Oryza sativa DAHPS2 – Phospho-2-dehydro-3-deoxyheptonate aldolase 2, chloroplastic

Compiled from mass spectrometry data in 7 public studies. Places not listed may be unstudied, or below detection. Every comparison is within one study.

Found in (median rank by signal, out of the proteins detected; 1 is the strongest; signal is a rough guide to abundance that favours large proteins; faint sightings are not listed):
- leaf (Oryza sativa with Magnaporthe oryzae) — #200 of 2300 (1 study)
- leaf — #880 of 4500 (4 studies, 380 to 6400)
- shoot (Oryza sativa with Rhizoctonia solani) — #960 of 4300 (1 study)
- shoot — #1000 of 4300 (1 study)
- seedling — #1500 of 4200 (1 study)
- anther — #1100 of 1700 (1 study)